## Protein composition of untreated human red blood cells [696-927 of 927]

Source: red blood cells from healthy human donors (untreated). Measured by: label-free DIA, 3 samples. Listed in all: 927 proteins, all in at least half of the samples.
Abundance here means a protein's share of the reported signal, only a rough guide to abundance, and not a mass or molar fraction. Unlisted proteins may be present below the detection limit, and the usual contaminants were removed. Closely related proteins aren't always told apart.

696. PPP6R1 [58 ppm]
697. MPO [57 ppm]
698. PDCD5 [57 ppm]
699. XPO4 [57 ppm]
700. PAAF1 [57 ppm]
701. DNAJA4 [57 ppm]
702. AKR1C3 [57 ppm]
703. HNRNPF [57 ppm]
704. NCEH1 [57 ppm]
705. IGHV5-51 [56 ppm]
706. IGHG3 [56 ppm]
707. PIEZO1 [56 ppm]
708. SEC14L2 [55 ppm]
709. APOBEC3A/APOBEC3B [55 ppm]
710. TIPRL [55 ppm]
711. PON1 [55 ppm]
712. ELANE [55 ppm]
713. ARPC5L [55 ppm]
714. ACSL6 [55 ppm]
715. ACO1 [54 ppm]
716. DPCD [54 ppm]
717. C2CD5 [54 ppm]
718. CD59 [54 ppm]
719. TMBIM1 [54 ppm]
720. VPS4A [53 ppm]
721. ACYP1 [53 ppm]
722. RAB2A [53 ppm]
723. HPCAL1 [53 ppm]
724. SERPIND1 [53 ppm]
725. GNAI3 [52 ppm]
726. SEC22B [52 ppm]
727. EML2 [52 ppm]
728. GSTM2 [52 ppm]
729. TTC38 [52 ppm]
730. ASPSCR1 [52 ppm]
731. TMT1A [51 ppm]
732. EIF4B [51 ppm]
733. C1QC [51 ppm]
734. C8G [50 ppm]
735. TNPO3 [50 ppm]
736. PFDN6 [50 ppm]
737. CFI [50 ppm]
738. ARIH2 [50 ppm]
739. ITGA2B [49 ppm]
740. MAT2A [49 ppm]
741. ARPC5 [48 ppm]
742. ADPRS [48 ppm]
743. MINDY3 [48 ppm]
744. PPP1CC/PPP1CA/PPP1CB [48 ppm]
745. CD58 [48 ppm]
746. SLC40A1 [48 ppm]
747. ACSL4 [46 ppm]
748. BAG1 [46 ppm]
749. ASAP1 [46 ppm]
750. PABPC1/PABPC1L/PABPC3 [46 ppm]
751. TNPO1 [46 ppm]
752. GGACT [46 ppm]
753. ICAM4 [45 ppm]
754. AGFG1 [45 ppm]
755. RBP4 [45 ppm]
756. LAP3 [45 ppm]
757. SNX15 [45 ppm]
758. PRXL2B [45 ppm]
759. HDHD2 [45 ppm]
760. WDR91 [44 ppm]
761. ETF1 [43 ppm]
762. NT5C3A [43 ppm]
763. NR2C2AP [43 ppm]
764. PPP5C [43 ppm]
765. NHLRC2 [42 ppm]
766. CIAO1 [42 ppm]
767. HDDC2 [42 ppm]
768. PSMG3 [41 ppm]
769. HK1 [41 ppm]
770. USP47 [41 ppm]
771. AP1B1 [41 ppm]
772. C1S [41 ppm]
773. RPS17 [41 ppm]
774. SCRN2 [41 ppm]
775. CZIB [40 ppm]
776. PFDN4 [40 ppm]
777. MAP2K1 [40 ppm]
778. PROS1 [40 ppm]
779. AP2A2 [40 ppm]
780. WDR81 [39 ppm]
781. VAC14 [38 ppm]
782. C9 [38 ppm]
783. EPS15L1 [38 ppm]
784. HNRNPH1 [38 ppm]
785. MPDU1 [38 ppm]
786. GALT [38 ppm]
787. NACA [38 ppm]
788. GMPS [37 ppm]
789. FARSB [37 ppm]
790. STAM [37 ppm]
791. ATL3 [36 ppm]
792. OPTN [36 ppm]
793. DNAJC9 [36 ppm]
794. TUBB1 [36 ppm]
795. CD2AP [36 ppm]
796. HNRNPA2B1 [36 ppm]
797. ATG4A [36 ppm]
798. ADA [36 ppm]
799. JUP [36 ppm]
800. FDPS [36 ppm]
801. USP7 [36 ppm]
802. ISG20 [35 ppm]
803. C5 [35 ppm]
804. RP2 [35 ppm]
805. ECM1 [35 ppm]
806. ACTR10 [34 ppm]
807. KPNA4 [34 ppm]
808. ADD3 [34 ppm]
809. TSC22D4 [34 ppm]
810. GMDS [34 ppm]
811. SERPINF2 [34 ppm]
812. PAK2 [34 ppm]
813. SELENOO [34 ppm]
814. CRADD [34 ppm]
815. TNS1 [33 ppm]
816. DCTN4 [33 ppm]
817. APOF [33 ppm]
818. NMNAT3 [33 ppm]
819. CAPN2 [33 ppm]
820. SNX2 [32 ppm]
821. VAMP3 [32 ppm]
822. F13A1 [32 ppm]
823. HSPA5 [32 ppm]
824. SCRN1 [32 ppm]
825. GNPDA2 [31 ppm]
826. PI4K2A [31 ppm]
827. RNPEP [31 ppm]
828. ABCC4 [31 ppm]
829. RPLP0 [31 ppm]
830. NADSYN1 [31 ppm]
831. HARS1 [31 ppm]
832. DCAF6 [30 ppm]
833. C1R [30 ppm]
834. PUDP [30 ppm]
835. EPS15 [30 ppm]
836. ANXA1 [30 ppm]
837. C2CD2L [30 ppm]
838. C7 [30 ppm]
839. RAP1A [30 ppm]
840. SERPINA6 [30 ppm]
841. CORO7 [30 ppm]
842. ARPC4 [30 ppm]
843. GNL1 [29 ppm]
844. DPYSL2 [29 ppm]
845. AARS1 [29 ppm]
846. CLEC3B [29 ppm]
847. RABGGTA [29 ppm]
848. IPO11 [29 ppm]
849. ABCE1 [29 ppm]
850. SMYD5 [28 ppm]
851. SSB [28 ppm]
852. LCMT1 [28 ppm]
853. ECHDC1 [28 ppm]
854. TPT1 [28 ppm]
855. ISG15 [27 ppm]
856. PFDN5 [27 ppm]
857. ITPA [27 ppm]
858. SERPINA4 [27 ppm]
859. CHMP4B [27 ppm]
860. GSPT1/GSPT2 [27 ppm]
861. RARS1 [26 ppm]
862. VPS37C [26 ppm]
863. SNX22 [26 ppm]
864. ANXA4 [26 ppm]
865. METTL26 [26 ppm]
866. AAMDC [26 ppm]
867. NRBP1 [26 ppm]
868. CDKN2C [26 ppm]
869. CDK6 [25 ppm]
870. FAHD2A [25 ppm]
871. STXBP3 [25 ppm]
872. UBA5 [25 ppm]
873. BMP2K [25 ppm]
874. GART [25 ppm]
875. MMS19 [25 ppm]
876. NIT2 [25 ppm]
877. CNDP2 [25 ppm]
878. TPMT [24 ppm]
879. KCMF1 [24 ppm]
880. IGKV1-6 [24 ppm]
881. SUGT1 [24 ppm]
882. ABCF1 [24 ppm]
883. SYNCRIP [24 ppm]
884. PRPS2 [24 ppm]
885. PRRC1 [23 ppm]
886. DNAJA2 [23 ppm]
887. PPP2R5B [23 ppm]
888. NAMPT [23 ppm]
889. CD5L [23 ppm]
890. TCEA1 [23 ppm]
891. GLMN [22 ppm]
892. CTPS2 [22 ppm]
893. NIBAN2 [22 ppm]
894. FTH1 [22 ppm]
895. BAG6 [22 ppm]
896. PIN1 [22 ppm]
897. STAT5A/STAT5B [21 ppm]
898. TARS1 [21 ppm]
899. IPO4 [21 ppm]
900. VPS13C [21 ppm]
901. ATG4B [21 ppm]
902. METAP2 [20 ppm]
903. OSTF1 [20 ppm]
904. DCAF11 [20 ppm]
905. CLIC4 [20 ppm]
906. CFHR1 [19 ppm]
907. STXBP2 [19 ppm]
908. ATP6V1D [19 ppm]
909. NAPG [18 ppm]
910. KPNA1 [18 ppm]
911. TAOK3 [17 ppm]
912. BAG5 [17 ppm]
913. NAGK [17 ppm]
914. RAB2B [17 ppm]
915. SERPINF1 [16 ppm]
916. VPS29 [15 ppm]
917. ATP6V1F [15 ppm]
918. EIF2B5 [15 ppm]
919. EIF4G1 [14 ppm]
920. DSP [14 ppm]
921. NCBP1 [13 ppm]
922. HSP90B1 [13 ppm]
923. ABCC1 [12 ppm]
924. SYAP1 [12 ppm]
925. TRNT1 [12 ppm]
926. GNAS [12 ppm]
927. USO1 [8.6 ppm]